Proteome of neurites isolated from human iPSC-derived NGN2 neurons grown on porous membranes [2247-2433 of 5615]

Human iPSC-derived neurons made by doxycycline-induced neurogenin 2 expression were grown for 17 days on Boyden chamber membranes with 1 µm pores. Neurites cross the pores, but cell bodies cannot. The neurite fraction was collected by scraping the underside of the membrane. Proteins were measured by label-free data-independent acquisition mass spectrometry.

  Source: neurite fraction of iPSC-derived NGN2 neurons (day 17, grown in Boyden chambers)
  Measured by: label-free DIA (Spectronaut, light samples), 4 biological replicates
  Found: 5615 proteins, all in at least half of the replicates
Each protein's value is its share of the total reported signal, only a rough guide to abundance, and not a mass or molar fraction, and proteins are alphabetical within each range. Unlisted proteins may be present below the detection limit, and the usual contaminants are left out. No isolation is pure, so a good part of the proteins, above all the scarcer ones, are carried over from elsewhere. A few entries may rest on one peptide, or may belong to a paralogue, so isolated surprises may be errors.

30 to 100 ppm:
  AAAS – Aladin [Q9NRG9]; known location: nucleus and nuclear pore complex
  ABLIM2 – Actin-binding LIM protein 2 [Q6H8Q1]; known location: cytoplasm
  ABRAXAS2 – BRISC complex subunit Abraxas 2 [Q15018]; known location: cytoplasm and nucleus
  ADGRL1 – Adhesion G protein-coupled receptor L1 [O94910]; known location: cell membrane and cell projection
  ADRM1 – Proteasomal ubiquitin receptor ADRM1 [Q16186]; known location: cytoplasm and nucleus
  AGPAT5 – 1-acyl-sn-glycerol-3-phosphate acyltransferase epsilon [Q9NUQ2]; known location: endoplasmic reticulum and nucleus
  AGPS – Alkyldihydroxyacetonephosphate synthase, peroxisomal [O00116]; known location: peroxisome
  AK6 – Adenylate kinase isoenzyme 6 [Q9Y3D8]; known location: cytoplasm and nucleus
  AKAP1 – A-kinase anchor protein 1, mitochondrial [Q92667]; known location: mitochondrion
  ALDH1L2 – Mitochondrial 10-formyltetrahydrofolate dehydrogenase [Q3SY69]; known location: mitochondrion
  AP3M2 – AP-3 complex subunit mu-2 [P53677]; known location: Golgi and cytoplasmic vesicle membrane
  APLP2 – Amyloid beta precursor like protein 2 [Q06481]; known location: cell membrane and nucleus
  ARFIP2 – Arfaptin-2 [P53365]; known location: Golgi
  ARL10 – ADP-ribosylation factor-like protein 10 [Q8N8L6]
  ARMC6 – Armadillo repeat-containing protein 6 [Q6NXE6]
  ARMC9 – LisH domain-containing protein ARMC9 [Q7Z3E5]; known location: cytoplasm and cytoskeleton
  ARRB2 – Beta-arrestin-2 [P32121]; known location: cytoplasm and nucleus
  ASL – Argininosuccinate lyase [P04424]
  ATE1 – Arginyl-tRNA--protein transferase 1 [O95260]; known location: nucleus and cytoplasm
  ATPAF1 – ATP synthase mitochondrial F1 complex assembly factor 1 [Q5TC12]; known location: mitochondrion
  BPHL – Serine hydrolase BPHL [Q86WA6]; known location: mitochondrion
  CACYBP – Calcyclin-binding protein [Q9HB71]; known location: nucleus and cytoplasm
  CAMK1 – Calcium/calmodulin-dependent protein kinase type 1 [Q14012]; known location: cytoplasm and nucleus
  CAMSAP2 – Calmodulin-regulated spectrin-associated protein 2 [Q08AD1]; known location: cytoplasm and cytoskeleton
  CBS – Cystathionine beta-synthase [P35520]; known location: cytoplasm and nucleus
  CCDC43 – Coiled-coil domain-containing protein 43 [Q96MW1]
  CCS – Copper chaperone for superoxide dismutase [O14618]; known location: cytoplasm
  CD46 – Membrane cofactor protein [P15529]; known location: cytoplasmic vesicle and secretory vesicle
  CDC16 – Cell division cycle protein 16 homolog [Q13042]; known location: cytoplasm and cytoskeleton
  CEMIP2 – Cell surface hyaluronidase CEMIP2 [Q9UHN6]; known location: cell membrane
  CHGA – Chromogranin-A [P10645]; known location: secreted and cytoplasmic vesicle
  CIAO1 – Probable cytosolic iron-sulfur protein assembly protein CIAO1 [O76071]; known location: cytoplasm
  CLPX – ATP-dependent clpX-like chaperone, mitochondrial [O76031]; known location: mitochondrion
  COMTD1 – Catechol O-methyltransferase domain-containing protein 1 [Q86VU5]; known location: membrane
  CTBP2 – C-terminal-binding protein 2 [P56545]; known location: nucleus and synapse
  CUL2 – Cullin-2 [Q13617]; known location: nucleus
  DAPK1 – Death-associated protein kinase 1 [P53355]; known location: cytoplasm and cytoskeleton
  DDX6 – Probable ATP-dependent RNA helicase DDX6 [P26196]; known location: cytoplasm and p-body
  DIS3 – Exosome complex exonuclease RRP44 [Q9Y2L1]; known location: cytoplasm and nucleus
  DPF2 – Zinc finger protein ubi-d4 [Q92785]; known location: nucleus and cytoplasm
  DPYS – Dihydropyrimidinase [Q14117]
  ECSIT – Evolutionarily conserved signaling intermediate in Toll pathway, mitochondrial [Q9BQ95]; known location: cytoplasm and nucleus
  EIF3L – Eukaryotic translation initiation factor 3 subunit L [Q9Y262]; known location: cytoplasm
  EIF4E – Eukaryotic translation initiation factor 4E [P06730]; known location: cytoplasm and p-body
  EIPR1 – EARP and GARP complex-interacting protein 1 [Q53HC9]; known location: Golgi
  EMC6 – ER membrane protein complex subunit 6 [Q9BV81]; known location: endoplasmic reticulum
  FAM131B – Protein FAM131B [Q86XD5]
  FAM171B – Protein FAM171B [Q6P995]; known location: cytoplasmic granule and membrane
  FBXO2 – F-box only protein 2 [Q9UK22]; known location: cytoplasm and microsome membrane
  FBXO41 – F-box only protein 41 [Q8TF61]
  FBXO45 – F-box/SPRY domain-containing protein 1 [P0C2W1]; known location: secreted and postsynaptic cell membrane
  FBXO7 – F-box only protein 7 [Q9Y3I1]; known location: cytoplasm and nucleus
  FDXR – NADPH:adrenodoxin oxidoreductase, mitochondrial [P22570]; known location: mitochondrion
  FOXRED1 – FAD-dependent oxidoreductase domain-containing protein 1 [Q96CU9]; known location: mitochondrion
  FRMD4A – FERM domain-containing protein 4A [Q9P2Q2]; known location: cytoplasm and cytoskeleton
  GABBR1 – Gamma-aminobutyric acid type B receptor subunit 1 [Q9UBS5]; known location: cell membrane and postsynaptic cell membrane
  GFPT2 – Glutamine--fructose-6-phosphate aminotransferase [isomerizing] 2 [O94808]
  GGA1 – ADP-ribosylation factor-binding protein GGA1 [Q9UJY5]; known location: Golgi and endosome membrane
  GLMN – Glomulin [Q92990]
  GTPBP4 – GTP-binding protein 4 [Q9BZE4]; known location: nucleus and nucleolus
  HSD17B4 – Peroxisomal multifunctional enzyme type 2 [P51659]; known location: peroxisome
  IDH3G – Isocitrate dehydrogenase [NAD] subunit gamma, mitochondrial [P51553]; known location: mitochondrion
  IDI1 – Isopentenyl-diphosphate Delta-isomerase 1 [Q13907]; known location: peroxisome
  IGF2BP2 – Insulin-like growth factor 2 mRNA-binding protein 2 [Q9Y6M1]; known location: nucleus and cytoplasm
  IMPDH1 – Inosine-5'-monophosphate dehydrogenase 1 [P20839]; known location: cytoplasm and nucleus
  ISOC2 – Isochorismatase domain-containing protein 2 [Q96AB3]; known location: cytoplasm and nucleus
  KCNIP4 – Kv channel-interacting protein 4 [Q6PIL6]; known location: cell membrane and cytoplasm
  KIAA0930 – Uncharacterized protein KIAA0930 [Q6ICG6]
  LACTB – Serine beta-lactamase-like protein LACTB, mitochondrial [P83111]; known location: mitochondrion
  LAMTOR1 – Ragulator complex protein LAMTOR1 [Q6IAA8]; known location: lysosome and late endosome membrane
  LBR – Delta(14)-sterol reductase LBR [Q14739]; known location: nucleus and endoplasmic reticulum
  LMNB2 – Lamin-B2 [Q03252]; known location: nucleus
  LRFN3 – Leucine-rich repeat and fibronectin type-III domain-containing protein 3 [Q9BTN0]; known location: cell membrane and cell projection
  LRRC4B – Leucine-rich repeat-containing protein 4B [Q9NT99]; known location: membrane and presynaptic cell membrane
  MACROH2A1 – Core histone macro-H2A.1 [O75367]; known location: nucleus and chromosome
  MAGI2 – Membrane-associated guanylate kinase, WW and PDZ domain-containing protein 2 [Q86UL8]; known location: cytoplasm and late endosome
  MARK4 – MAP/microtubule affinity-regulating kinase 4 [Q96L34]; known location: cytoplasm and cytoskeleton
  MINDY1 – Ubiquitin carboxyl-terminal hydrolase MINDY-1 [Q8N5J2]
  MPI – Mannose-6-phosphate isomerase [P34949]; known location: cytoplasm
  MPRIP – Myosin phosphatase Rho-interacting protein [Q6WCQ1]; known location: cytoplasm and cytoskeleton
  MRPL15 – Large ribosomal subunit protein uL15m [Q9P015]; known location: mitochondrion
  MRPL16 – Large ribosomal subunit protein uL16m [Q9NX20]; known location: mitochondrion
  MRPL24 – Large ribosomal subunit protein uL24m [Q96A35]; known location: mitochondrion
  MRPL30 – Large ribosomal subunit protein uL30m [Q8TCC3]; known location: mitochondrion
  MRPL43 – Large ribosomal subunit protein mL43 [Q8N983]; known location: mitochondrion
  MRPS25 – Small ribosomal subunit protein mS25 [P82663]; known location: mitochondrion
  MTFR1L – Mitochondrial fission regulator 1-like [Q9H019]; known location: mitochondrion
  MYH14 – Myosin-14 [Q7Z406]
  MYL6B – Myosin light chain 6B [P14649]
  NADK2 – NAD kinase 2, mitochondrial [Q4G0N4]; known location: mitochondrion
  NCL – Nucleolin [P19338]; known location: nucleus and nucleolus
  NIT2 – Omega-amidase NIT2 [Q9NQR4]; known location: cytoplasm
  NOMO3/NOMO2 – BOS complex subunit NOMO3 [P69849]; known location: endoplasmic reticulum
  NT5C – 5'(3')-deoxyribonucleotidase, cytosolic type [Q8TCD5]; known location: cytoplasm
  NT5DC3 – 5'-nucleotidase domain-containing protein 3 [Q86UY8]
  NUDCD3 – NudC domain-containing protein 3 [Q8IVD9]
  NUDT14 – Uridine diphosphate glucose pyrophosphatase NUDT14 [O95848]; known location: cytoplasm
  NUDT9 – ADP-ribose pyrophosphatase, mitochondrial [Q9BW91]; known location: mitochondrion
  NUMB – Protein numb homolog [P49757]; known location: cell membrane and endosome membrane
  NUP133 – Nuclear pore complex protein Nup133 [Q8WUM0]; known location: nucleus and nuclear pore complex
  NYAP1 – Neuronal tyrosine-phosphorylated phosphoinositide-3-kinase adapter 1 [Q6ZVC0]
  ONECUT3 – One cut domain family member 3 [O60422]; known location: nucleus
  PCDH7 – Protocadherin-7 [O60245]; known location: cell membrane
  PCNA – Proliferating cell nuclear antigen [P12004]; known location: nucleus
  PDE1C – Dual specificity calcium/calmodulin-dependent 3',5'-cyclic nucleotide phosphodiesterase 1C [Q14123]; known location: lysosome
  PDF – Peptide deformylase, mitochondrial [Q9HBH1]; known location: mitochondrion
  PI4K2A – Phosphatidylinositol 4-kinase type 2-alpha [Q9BTU6]; known location: Golgi and membrane raft
  PIGS – GPI-anchor transamidase component PIGS [Q96S52]; known location: endoplasmic reticulum
  PIP5K1C – Phosphatidylinositol 4-phosphate 5-kinase type-1 gamma [O60331]; known location: cell membrane and endomembrane system
  PLCB3 – 1-phosphatidylinositol 4,5-bisphosphate phosphodiesterase beta-3 [Q01970]; known location: cytoplasm and membrane
  PLCL2 – Inactive phospholipase C-like protein 2 [Q9UPR0]; known location: cytoplasm
  PNPLA8 – Calcium-independent phospholipase A2-gamma [Q9NP80]; known location: endoplasmic reticulum and mitochondrion
  PPP6R2 – Serine/threonine-protein phosphatase 6 regulatory subunit 2 [O75170]; known location: cytoplasm
  PPT2 – Lysosomal thioesterase PPT2 [Q9UMR5]; known location: lysosome
  PREB – Guanine nucleotide-exchange factor SEC12 [Q9HCU5]; known location: endoplasmic reticulum and nucleus
  PRKAB2 – 5'-AMP-activated protein kinase subunit beta-2 [O43741]
  PRKCE – Protein kinase C epsilon type [Q02156]; known location: cytoplasm and cytoskeleton
  PSMB7 – Proteasome subunit beta type-7 [Q99436]; known location: cytoplasm and nucleus
  PSMD4 – 26S proteasome non-ATPase regulatory subunit 4 [P55036]
  PSME2 – Proteasome activator complex subunit 2 [Q9UL46]
  PTK7 – Inactive tyrosine-protein kinase 7 [Q13308]; known location: membrane and cell junction
  PTRH2 – Peptidyl-tRNA hydrolase 2, mitochondrial [Q9Y3E5]; known location: mitochondrion
  PXK – PX domain-containing protein kinase-like protein [Q7Z7A4]; known location: cytoplasm and cell membrane
  RAB11FIP1 – Rab11 family-interacting protein 1 [Q6WKZ4]; known location: recycling endosome and cytoplasmic vesicle
  RAB15 – Ras-related protein Rab-15 [P59190]; known location: cell membrane
  RAB1A – Ras-related protein Rab-1A [P62820]; known location: Golgi and endoplasmic reticulum
  RAB23 – Ras-related protein Rab-23 [Q9ULC3]; known location: cell membrane and cytoplasm
  RAB3GAP1 – Rab3 GTPase-activating protein catalytic subunit [Q15042]; known location: cytoplasm and endoplasmic reticulum
  RACK1 – Small ribosomal subunit protein RACK1 [P63244]; known location: cell membrane and cytoplasm
  RDH13 – Retinol dehydrogenase 13 [Q8NBN7]; known location: mitochondrion
  RNF7 – RING-box protein 2 [Q9UBF6]; known location: cytoplasm and nucleus
  RO60 – RNA-binding protein RO60 [P10155]; known location: cytoplasm
  RPS24 – Small ribosomal subunit protein eS24 [P62847]; known location: cytoplasm and nucleus
  RPS6KA3 – Ribosomal protein S6 kinase alpha-3 [P51812]; known location: nucleus and cytoplasm
  RTL8A – Retrotransposon Gag-like protein 8A [Q9BWD3]
  SARAF – Store-operated calcium entry-associated regulatory factor [Q96BY9]; known location: endoplasmic reticulum
  SDK2 – Protein sidekick-2 [Q58EX2]; known location: cell membrane and synapse
  SEC11C – Signal peptidase complex catalytic subunit SEC11C [Q9BY50]; known location: endoplasmic reticulum
  SEC24B – Protein transport protein Sec24B [O95487]; known location: cytoplasmic vesicle and copii-coated vesicle membrane
  SEMA4D – Semaphorin-4D [Q92854]; known location: cell membrane
  SH3BP4 – SH3 domain-binding protein 4 [Q9P0V3]; known location: membrane and clathrin-coated pit
  SIPA1L2 – Signal-induced proliferation-associated 1-like protein 2 [Q9P2F8]
  SLC12A4 – Solute carrier family 12 member 4 [Q9UP95]; known location: cell membrane
  SLC16A1 – Monocarboxylate transporter 1 [P53985]; known location: cell membrane and basolateral cell membrane
  SLC6A6 – Sodium- and chloride-dependent taurine transporter [P31641]; known location: cell membrane
  SLC7A1 – High affinity cationic amino acid transporter 1 [P30825]; known location: cell membrane
  SMAP2 – Stromal membrane-associated protein 2 [Q8WU79]; known location: cytoplasm
  SNTB2 – Beta-2-syntrophin [Q13425]; known location: membrane and cytoplasmic vesicle
  SNX27 – Sorting nexin-27 [Q96L92]; known location: early endosome membrane and cytoplasm
  SON – Protein SON [P18583]; known location: nucleus
  SORBS1 – Sorbin and SH3 domain-containing protein 1 [Q9BX66]; known location: cell junction and adherens junction
  SPAG9 – C-Jun-amino-terminal kinase-interacting protein 4 [O60271]; known location: cytoplasm and perinuclear region
  SPG7 – Mitochondrial inner membrane m-AAA protease component paraplegin [Q9UQ90]; known location: mitochondrion
  STK24 – Serine/threonine-protein kinase 24 [Q9Y6E0]; known location: cytoplasm and nucleus
  STON2 – Stonin-2 [Q8WXE9]; known location: cytoplasm and membrane
  STRADB – STE20-related kinase adapter protein beta [Q9C0K7]; known location: nucleus and cytoplasm
  STX16 – Syntaxin-16 [O14662]; known location: Golgi and cytoplasm
  STX8 – Syntaxin-8 [Q9UNK0]; known location: membrane
  SUMF2 – Inactive C-alpha-formylglycine-generating enzyme 2 [Q8NBJ7]; known location: endoplasmic reticulum
  SUPT5H – Transcription elongation factor SPT5 [O00267]; known location: nucleus
  SYT11 – Synaptotagmin-11 [Q9BT88]; known location: cytoplasmic vesicle membrane and perikaryon
  TATDN1 – Deoxyribonuclease TATDN1 [Q6P1N9]; known location: nucleus
  TBC1D15 – TBC1 domain family member 15 [Q8TC07]; known location: cytoplasm
  TBK1 – Serine/threonine-protein kinase TBK1 [Q9UHD2]; known location: cytoplasm
  TFB1M – Dimethyladenosine transferase 1, mitochondrial [Q8WVM0]; known location: mitochondrion
  TIGAR – Fructose-2,6-bisphosphatase TIGAR [Q9NQ88]; known location: cytoplasm and nucleus
  TIMM29 – Mitochondrial import inner membrane translocase subunit Tim29 [Q9BSF4]; known location: mitochondrion
  TIPRL – TIP41-like protein [O75663]; known location: cytoplasm
  TMCO1 – Calcium load-activated calcium channel [Q9UM00]; known location: endoplasmic reticulum and Golgi
  TMEM178B – Transmembrane protein 178B [H3BS89]; known location: membrane
  TMEM256 – Transmembrane protein 256 [Q8N2U0]; known location: membrane
  TMEM70 – Transmembrane protein 70, mitochondrial [Q9BUB7]; known location: mitochondrion
  TMEM94 – Transmembrane protein 94 [Q12767]; known location: endoplasmic reticulum
  TNFRSF10B – Tumor necrosis factor receptor superfamily member 10B [O14763]; known location: membrane
  TOPBP1 – DNA topoisomerase 2-binding protein 1 [Q92547]; known location: nucleus and chromosome
  TPPP3 – Tubulin polymerization-promoting protein family member 3 [Q9BW30]; known location: cytoplasm and cytoskeleton
  TRAPPC6B – Trafficking protein particle complex subunit 6B [Q86SZ2]; known location: Golgi and endoplasmic reticulum
  TSPYL4 – Testis-specific Y-encoded-like protein 4 [Q9UJ04]
  UPF2 – Regulator of nonsense transcripts 2 [Q9HAU5]; known location: cytoplasm and perinuclear region
  VPS35L – VPS35 endosomal protein-sorting factor-like [Q7Z3J2]; known location: membrane and endosome
  VPS41 – Vacuolar protein sorting-associated protein 41 homolog [P49754]; known location: endosome membrane and late endosome membrane
  VPS53 – Vacuolar protein sorting-associated protein 53 homolog [Q5VIR6]; known location: Golgi and endosome membrane
  WASHC2A – WASH complex subunit 2A [Q641Q2]; known location: early endosome membrane and cell membrane
  WDR44 – WD repeat-containing protein 44 [Q5JSH3]; known location: cytoplasm and cytosol
  WNK1 – Serine/threonine-protein kinase WNK1 [Q9H4A3]; known location: cytoplasm and nucleus
  ZDHHC2 – Palmitoyltransferase ZDHHC2 [Q9UIJ5]; known location: postsynaptic density and postsynaptic recycling endosome membrane
  ZFYVE1 – Zinc finger FYVE domain-containing protein 1 [Q9HBF4]; known location: Golgi and endoplasmic reticulum